HNRNPA3 Heterogeneous nuclear ribonucleoprotein A3 in Gallus gallus

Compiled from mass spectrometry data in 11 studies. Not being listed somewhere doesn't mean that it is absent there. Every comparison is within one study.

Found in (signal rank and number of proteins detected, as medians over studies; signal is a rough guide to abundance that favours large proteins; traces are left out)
- chondrogenic micromass culture — #84 of 5900 (1 study)
- brain — #150 of 6300 (1 study)
- DT40 cells — #140 of 5100 (2 studies, 130 to 150)
- bursa of Fabricius (Gallus gallus with Reticuloendotheliosis virus) — #160 of 5600 (1 study)
- midbrain — #190 of 5800 (1 study)
- skeletal muscle — #98 of 1000 (1 study)
- liver — #310 of 3300 (2 studies, 110 to 510)
- embryonic fibroblasts — #490 of 2300 (1 study)
- breast muscle — #380 of 1300 (1 study)

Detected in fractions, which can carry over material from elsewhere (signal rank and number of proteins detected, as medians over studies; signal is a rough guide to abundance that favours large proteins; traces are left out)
- DT40 cells, chromatin — #32 of 4200 (1 study)

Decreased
- day 15 vs day 1 of chondrogenic culture, in chondrogenic micromass cultures from chicken embryonic limb bud chondroprogenitor cells: 2.5-fold (n=3)

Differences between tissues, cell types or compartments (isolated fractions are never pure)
- migrasomes (collagen) vs cell body, in Gallus gallus embryo cells: 2.1-fold lower (n=3)
- migrasomes (trypsin) vs cell body, in Gallus gallus embryo cells: 1.9-fold lower (n=2)